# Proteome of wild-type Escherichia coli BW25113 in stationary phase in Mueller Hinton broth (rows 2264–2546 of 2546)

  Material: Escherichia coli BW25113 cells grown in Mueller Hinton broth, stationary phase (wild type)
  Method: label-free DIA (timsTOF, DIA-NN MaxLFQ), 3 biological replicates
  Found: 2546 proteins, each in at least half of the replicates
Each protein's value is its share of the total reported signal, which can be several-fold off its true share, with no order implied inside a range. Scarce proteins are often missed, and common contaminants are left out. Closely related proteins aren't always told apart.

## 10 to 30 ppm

| gene | accession | protein |
| --- | --- | --- |
| adiA | P28629 | Biodegradative arginine decarboxylase |
| amiD | P75820 | N-acetylmuramoyl-L-alanine amidase AmiD |
| ampG | P0AE16 | Anhydromuropeptide permease |
| atoS | Q06067 | Signal transduction histidine-protein kinase AtoS |
| clsC | P75919 | Cardiolipin synthase C |
| dusC | P33371 | tRNA-dihydrouridine(16) synthase |
| elyC | P0AB01 | Envelope biogenesis factor ElyC |
| entA | P15047 | 2,3-dihydro-2,3-dihydroxybenzoate dehydrogenase |
| fecB | P15028 | Fe(3+) dicitrate-binding periplasmic protein FecB |
| hdfR | P0A8R9 | HTH-type transcriptional regulator HdfR |
| hemA | P0A6X1 | Glutamyl-tRNA reductase |
| hipB | P23873 | Antitoxin HipB |
| hrpB | P37024 | ATP-dependent RNA helicase HrpB |
| intS | P37326 | Prophage integrase IntS |
| lhr | P30015 | Lhr helicase/uracil glycosylase |
| lpxT | P76445 | Lipid A 1-diphosphate synthase |
| narQ | P27896 | Nitrate/nitrite sensor protein NarQ |
| nemR | P67430 | HTH-type transcriptional repressor NemR |
| nrdG | P0A9N8 | Anaerobic ribonucleoside-triphosphate reductase-activating protein |
| phnP | P16692 | Phosphoribosyl 1,2-cyclic phosphate phosphodiesterase |
| polB | P21189 | DNA polymerase II |
| priC | P23862 | Replication restart protein PriC |
| punR | P0ACR2 | HTH-type transcriptional regulator PunR |
| rsmJ | P68567 | Ribosomal RNA small subunit methyltransferase J |
| ruvC | P0A814 | Crossover junction endodeoxyribonuclease RuvC |
| xerD | P0A8P8 | Tyrosine recombinase XerD |
| yaeR | P52096 | Uncharacterized protein YaeR |
| ycfL | P75946 | Uncharacterized protein YcfL |
| yebG | P0ACY9 | Uncharacterized protein YebG |
| yejF | P33916 | Uncharacterized ABC transporter ATP-binding protein YejF |
| yejG | P0AD21 | Uncharacterized protein YejG |
| ygjP | P42597 | UTP pyrophosphatase |
| yhfZ | P45552 | Uncharacterized protein YhfZ |
| yicS | Q2M7X4 | Uncharacterized protein YicS |
| yihM | P32134 | Uncharacterized protein YihM |
| yjcO | P0AF56 | Sel1-repeat-containing protein YjcO |

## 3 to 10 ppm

| gene | accession | name |
| --- | --- | --- |
| aaaT | P46854 | L-amino acid N-acetyltransferase AaaT |
| abgA | P77357 | p-aminobenzoyl-glutamate hydrolase subunit A |
| acpS | P24224 | Holo-[acyl-carrier-protein] synthase |
| acrD | P24177 | Probable aminoglycoside efflux pump |
| ada | P06134 | Bifunctional transcriptional activator/DNA repair enzyme Ada |
| adiC | P60061 | Arginine/agmatine antiporter |
| agaS | P42907 | Putative D-galactosamine-6-phosphate deaminase AgaS |
| alkB | P05050 | Alpha-ketoglutarate-dependent dioxygenase AlkB |
| appY | P05052 | HTH-type transcriptional regulator AppY |
| argC | P11446 | N-acetyl-gamma-glutamyl-phosphate reductase |
| ariR | P75993 | Probable two-component-system connector protein AriR |
| arnB | P77690 | UDP-4-amino-4-deoxy-L-arabinose--oxoglutarate aminotransferase |
| aroM | P0AE28 | Protein AroM |
| arsR | P37309 | Arsenical resistance operon repressor |
| artM | P0AE30 | Arginine ABC transporter permease protein ArtM |
| bcsB | P37652 | Cyclic di-GMP-binding protein |
| bcsE | P37657 | Cyclic di-GMP binding protein BcsE |
| borD | P77330 | Prophage lipoprotein Bor homolog |
| brnQ | P0AD99 | Branched-chain amino acid permease BrnQ |
| cadC | P23890 | Transcriptional activator CadC |
| cbpM | P63264 | Chaperone modulatory protein CbpM |
| ccmA | P33931 | Cytochrome c biogenesis ATP-binding export protein CcmA |
| cdaR | P37047 | Carbohydrate diacid regulator |
| chbA | P69791 | PTS system N,N'-diacetylchitobiose-specific EIIA component |
| cheR | P07364 | Chemotaxis protein methyltransferase |
| creB | P08368 | Transcriptional regulatory protein CreB |
| csrA | P69913 | Carbon storage regulator |
| cusS | P77485 | Sensor histidine kinase CusS |
| cynR | P27111 | HTH-type transcriptional regulator CynR |
| cysA | P16676 | Sulfate/thiosulfate import ATP-binding protein CysA |
| dcuS | P0AEC8 | Sensor histidine kinase DcuS |
| decR | P0ACJ5 | DNA-binding transcriptional activator DecR |
| dgcZ | P31129 | Diguanylate cyclase DgcZ |
| dgoD | Q6BF17 | D-galactonate dehydratase |
| dhaR | P76016 | PTS-dependent dihydroxyacetone kinase operon regulatory protein |
| dinB | Q47155 | DNA polymerase IV |
| dinG | P27296 | ATP-dependent DNA helicase DinG |
| dmlR | P76250 | HTH-type transcriptional regulator DmlR |
| dnaQ | P03007 | DNA polymerase III subunit epsilon |
| dosP | P76129 | Oxygen sensor protein DosP |
| dpiA | P0AEF4 | Transcriptional regulatory protein DpiA |
| dppB | P0AEF8 | Dipeptide transport system permease protein DppB |
| dsdX | P08555 | D-serine transporter DsdX |
| dusB | P0ABT5 | tRNA-dihydrouridine synthase B |
| edd | P0ADF6 | Phosphogluconate dehydratase |
| efeB | P31545 | Deferrochelatase |
| epmC | P76938 | Elongation factor P lysine hydroxylase |
| eutD | P77218 | Phosphate acetyltransferase EutD |
| exbD | P0ABV2 | Biopolymer transport protein ExbD |
| exoX | P0AEK0 | Exodeoxyribonuclease 10 |
| feaR | Q47129 | Transcriptional activator FeaR |
| fecE | P15031 | Fe(3+) dicitrate transport ATP-binding protein FecE |
| feoA | P0AEL3 | Fe(2+) transport protein A |
| fes | P13039 | Iron(III) enterobactin esterase |
| flhB | P76299 | Flagellar biosynthetic protein FlhB |
| fliE | P0A8T5 | Flagellar hook-basal body complex protein FliE |
| fliL | P0ABX8 | Flagellar protein FliL |
| frlB | P0AC00 | Fructoselysine 6-phosphate deglycase |
| ftsI | P0AD68 | Peptidoglycan D,D-transpeptidase FtsI |
| ftsQ | P06136 | Cell division protein FtsQ |
| gadW | P63201 | HTH-type transcriptional regulator GadW |
| gfcE | P0A932 | Putative polysaccharide export protein GfcE |
| ghxQ | Q46817 | Guanine/hypoxanthine permease GhxQ |
| glaR | P37338 | HTH-type transcriptional repressor GlaR |
| glpC | P0A996 | Anaerobic glycerol-3-phosphate dehydrogenase subunit C |
| glxK | P77364 | Glycerate 3-kinase |
| gsiC | P75798 | Glutathione transport system permease protein GsiC |
| gsiD | P75799 | Glutathione transport system permease protein GsiD |
| gudP | Q46916 | Probable galactarate/D-glucarate transporter GudP |
| hcxA | P45579 | Hydroxycarboxylate dehydrogenase A |
| hemW | P52062 | Heme chaperone HemW |
| hofM | P45753 | DNA utilization protein HofM |
| hprS | P76339 | Sensor histidine kinase HprS |
| hsdR | P08956 | Type I restriction enzyme EcoKI endonuclease subunit |
| hybB | P37180 | Probable Ni/Fe-hydrogenase 2 b-type cytochrome subunit |
| idnD | P39346 | L-idonate 5-dehydrogenase (NAD(P)(+)) |
| insL1/insL2/insL3 | P0CF91 | Putative transposase InsL for insertion sequence element IS186A |
| intA | P32053 | Prophage integrase IntA |
| kefG | P0A756 | Glutathione-regulated potassium-efflux system ancillary protein KefG |
| lplT | P39196 | Lysophospholipid transporter LplT |
| lpxK | P27300 | Tetraacyldisaccharide 4'-kinase |
| lsrC | P77672 | Autoinducer 2 import system permease protein LsrC |
| lsrK | P77432 | Autoinducer-2 kinase |
| lysR | P03030 | Transcriptional activator protein LysR |
| malZ | P21517 | Maltodextrin glucosidase |
| mazE | P0AE72 | Antitoxin MazE |
| mdlA | P77265 | Multidrug resistance-like ATP-binding protein MdlA |
| mdlB | P0AAG5 | Multidrug resistance-like ATP-binding protein MdlB |
| mdtB | P76398 | Multidrug resistance protein MdtB |
| mdtC | P76399 | Multidrug resistance protein MdtC |
| melR | P0ACH8 | Melibiose operon regulatory protein |
| menA | P32166 | 1,4-dihydroxy-2-naphthoate octaprenyltransferase |
| metAS | P07623 | Homoserine O-succinyltransferase |
| mhpE | P51020 | 4-hydroxy-2-oxovalerate aldolase |
| mhpF | P77580 | Acetaldehyde dehydrogenase |
| mltA | P0A935 | Membrane-bound lytic murein transglycosylase A |
| moaA | P30745 | GTP 3',8-cyclase |
| mocA | Q46810 | Molybdenum cofactor cytidylyltransferase |
| mqsA | Q46864 | Antitoxin MqsA |
| mtgA | P46022 | Biosynthetic peptidoglycan transglycosylase |
| murR | P77245 | HTH-type transcriptional regulator MurR |
| mutY | P17802 | Adenine DNA glycosylase |
| nanX | P39352 | Sialic acid transporter NanX |
| nei | P50465 | Endonuclease 8 |
| nirD | P0A9I8 | Nitrite reductase (NADH) small subunit |
| norR | P37013 | Anaerobic nitric oxide reductase transcription regulator NorR |
| nrdF | P37146 | Ribonucleoside-diphosphate reductase 2 subunit beta |
| nth | P0AB83 | Endonuclease III |
| nudI | P52006 | Nucleoside triphosphatase NudI |
| paaJ | P0C7L2 | 3-oxoadipyl-CoA/3-oxo-5,6-dehydrosuberyl-CoA thiolase |
| paaK | P76085 | Phenylacetate-coenzyme A ligase |
| panF | P16256 | Sodium/pantothenate symporter |
| paoB | P77324 | Aldehyde oxidoreductase FAD-binding subunit PaoB |
| pdeA | P23842 | Probable cyclic di-GMP phosphodiesterase PdeA |
| pdeH | P37646 | Cyclic di-GMP phosphodiesterase PdeH |
| pdeL | P21514 | Cyclic di-GMP phosphodiesterase PdeL |
| pdeR | P77334 | Cyclic di-GMP phosphodiesterase PdeR |
| phnO | P16691 | Aminoalkylphosphonate N-acetyltransferase |
| phoR | P08400 | Phosphate regulon sensor protein PhoR |
| phrB | P00914 | Deoxyribodipyrimidine photo-lyase |
| pncB | P18133 | Nicotinate phosphoribosyltransferase |
| potG | P31134 | Putrescine transport ATP-binding protein PotG |
| pqqL | P31828 | Probable zinc protease PqqL |
| proY | P0AAE2 | Proline-specific permease ProY |
| prpE | P77495 | Propionate--CoA ligase |
| prpR | P77743 | Propionate catabolism operon regulatory protein |
| pstA | P07654 | Phosphate transport system permease protein PstA |
| ptsA | P32670 | Multiphosphoryl transfer protein 2 |
| qseB | P52076 | Transcriptional regulatory protein QseB |
| recF | P0A7H0 | DNA replication and repair protein RecF |
| rlmC | P75817 | 23S rRNA (uracil(747)-C(5))-methyltransferase RlmC |
| rmf | P0AFW2 | Ribosome modulation factor |
| rnhB | P10442 | Ribonuclease HII |
| rph | P0CG19 | Truncated inactive ribonuclease PH |
| rsmF | P76273 | Ribosomal RNA small subunit methyltransferase F |
| rspA | P38104 | Starvation-sensing protein RspA |
| rsxC | P77611 | Ion-translocating oxidoreductase complex subunit C |
| sbmA | P0AFY6 | Peptide antibiotic transporter SbmA |
| sdhE | P64559 | FAD assembly factor SdhE |
| sgbH | P37678 | 3-keto-L-gulonate-6-phosphate decarboxylase SgbH |
| sgcX | P39366 | Putative aminopeptidase SgcX |
| sgrR | P33595 | HTH-type transcriptional regulator SgrR |
| soxR | P0ACS2 | Redox-sensitive transcriptional activator SoxR |
| srlB | P05706 | PTS system glucitol/sorbitol-specific EIIA component |
| tadA | P68398 | tRNA-specific adenosine deaminase |
| tapT | Q47319 | tRNA-uridine aminocarboxypropyltransferase |
| thiD | P76422 | Hydroxymethylpyrimidine/phosphomethylpyrimidine kinase |
| thiM | P76423 | Hydroxyethylthiazole kinase |
| tmcA | P76562 | tRNA(Met) cytidine acetyltransferase TmcA |
| tonB | P02929 | Protein TonB |
| torR | P38684 | TorCAD operon transcriptional regulatory protein TorR |
| trhO | P24188 | tRNA uridine(34) hydroxylase |
| truC | P0AA41 | tRNA pseudouridine synthase C |
| tsuB | P33014 | Putative sulfur carrier protein TsuB |
| ubiA | P0AGK1 | 4-hydroxybenzoate octaprenyltransferase |
| ulaD | P39304 | 3-keto-L-gulonate-6-phosphate decarboxylase UlaD |
| waaL | P27243 | O-antigen ligase |
| waaZ | P27241 | Probable 3-deoxy-manno-octulosonic acid transferase |
| wecD | P27832 | dTDP-fucosamine acetyltransferase |
| ybaE | P46890 | Uncharacterized protein YbaE |
| ybaM | P45807 | Uncharacterized protein YbaM |
| ybaP | P77301 | Uncharacterized protein YbaP |
| ybdL | P77806 | Methionine aminotransferase |
| ybfA | P0AAU2 | Uncharacterized protein YbfA |
| ybhR | P0AFP9 | Probable multidrug ABC transporter permease YbhR |
| ybiA | P30176 | N-glycosidase YbiA |
| ybiU | P75791 | Uncharacterized protein YbiU |
| ybiX | P75779 | PKHD-type hydroxylase YbiX |
| ydcK | P76100 | Uncharacterized acetyltransferase YdcK |
| ydeP | P77561 | Protein YdeP |
| ydjL | P77539 | Uncharacterized zinc-type alcohol dehydrogenase-like protein YdjL |
| yeaC | P76231 | Uncharacterized protein YeaC |
| yebO | P64499 | Uncharacterized protein YebO |
| yecE | P37348 | UPF0759 protein YecE |
| yefM | P69346 | Antitoxin YefM |
| yegV | P76419 | Uncharacterized sugar kinase YegV |
| yehX | P33360 | Glycine betaine uptake system ATP-binding protein YehX |
| yejB | P0AFU0 | Inner membrane ABC transporter permease protein YejB |
| yfbS | P0AFU2 | Uncharacterized transporter YfbS |
| yfdC | P37327 | Inner membrane protein YfdC |
| yfdI | P76507 | Uncharacterized protein YfdI |
| yfeR | P0ACR7 | Uncharacterized HTH-type transcriptional regulator YfeR |
| yfhH | P37767 | Uncharacterized HTH-type transcriptional regulator YfhH |
| ygaV | P77295 | HTH-type transcriptional regulator YgaV |
| ygfA | P0AC28 | 5-formyltetrahydrofolate cyclo-ligase |
| ygfX | Q46824 | Inner membrane protein YgfX |
| yghB | P0AA60 | Inner membrane protein YghB |
| yhaV | P64594 | Ribonuclease toxin YhaV |
| yhbP | P67762 | UPF0306 protein YhbP |
| yhcC | P0ADW6 | Protein YhcC |
| yhcN | P64614 | Uncharacterized protein YhcN |
| yheT | P45524 | Putative esterase YheT |
| yhgE | P45804 | Uncharacterized protein YhgE |
| yiaU | P37682 | Uncharacterized HTH-type transcriptional regulator YiaU |
| yidH | P0ADM0 | Inner membrane protein YidH |
| yieH | P31467 | 6-phosphogluconate phosphatase |
| yigZ | P27862 | IMPACT family member YigZ |
| yihV | P32143 | Sulfofructose kinase |
| yihY | P0A8K8 | UPF0761 membrane protein YihY |
| yjaB | P09163 | Peptidyl-lysine N-acetyltransferase YjaB |
| yjaH | P32681 | Uncharacterized protein YjaH |
| yjgH | P39332 | RutC family protein YjgH |
| ymgA | P75992 | Probable two-component-system connector protein YmgA |
| yneG | P76148 | Uncharacterized protein YneG |
| yneJ | P77309 | Uncharacterized HTH-type transcriptional regulator YneJ |
| ynfC | P67553 | UPF0257 lipoprotein YnfC |
| ynfD | P76172 | Uncharacterized protein YnfD |
| ynfL | P77559 | Uncharacterized HTH-type transcriptional regulator YnfL |
| ynfM | P43531 | Inner membrane transport protein YnfM |
| yoaF | P64493 | Uncharacterized protein YoaF |
| yobB | P76280 | Uncharacterized protein YobB |
| yobH | Q2MB16 | Uncharacterized protein YobH |
| yojI | P33941 | ABC transporter ATP-binding/permease protein YojI |
| ypfG | P76559 | Uncharacterized protein YpfG |
| ypfN | Q2EET2 | UPF0370 protein YpfN |
| yphG | P76585 | Uncharacterized protein YphG |
| yqeA | Q46807 | Carbamate kinase-like protein YqeA |
| yqeF | Q46939 | Probable acetyl-CoA acetyltransferase |
| yqeG | P63340 | Inner membrane transport protein YqeG |
| yqiB | P0ADU7 | Uncharacterized protein YqiB |
| yrbL | P64610 | Uncharacterized protein YrbL |
| zraS | P14377 | Sensor histidine kinase ZraS |

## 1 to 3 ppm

| gene name | protein id | description |
| --- | --- | --- |
| aroP | P15993 | Aromatic amino acid transport protein AroP |
| chbF | P17411 | 6-phospho-beta-glucosidase |
| csgD | P52106 | CsgBAC operon transcriptional regulatory protein |
| fepA | P05825 | Ferrienterobactin receptor |
| fhuD | P07822 | Iron(3+)-hydroxamate-binding protein FhuD |
| fimH | P08191 | Type 1 fimbrin D-mannose specific adhesin |
| ftsW | P0ABG4 | Probable peptidoglycan glycosyltransferase FtsW |
| intZ | P76542 | Prophage integrase IntZ |
| nrdH | P0AC65 | Glutaredoxin-like protein NrdH |
| pqqU | P76115 | Pyrroloquinoline quinone transporter |
| pstC | P0AGH8 | Phosphate transport system permease protein PstC |
| qseC | P40719 | Sensor protein QseC |
| recN | P05824 | DNA repair protein RecN |
| rsxB | P77223 | Ion-translocating oxidoreductase complex subunit B |
| ttdR | P45463 | HTH-type transcriptional activator TtdR |
| yddM | P67699 | Uncharacterized HTH-type transcriptional regulator YddM |
| yejE | P33915 | Inner membrane ABC transporter permease protein YejE |
| yfiL | P11289 | Uncharacterized protein YfiL |
| ygaC | P0AD53 | Uncharacterized protein YgaC |
| ygiQ | Q46861 | UPF0313 protein YgiQ |
| yihG | P32129 | 1-acylglycerol-3-phosphate O-acyltransferase YihG |
| yjgL | P39336 | Uncharacterized protein YjgL |
| ynaE/ydfK | P76073 | Uncharacterized protein YnaE |
| yphB | P76584 | Uncharacterized protein YphB |
| yrfG | P64636 | GMP/IMP nucleotidase YrfG |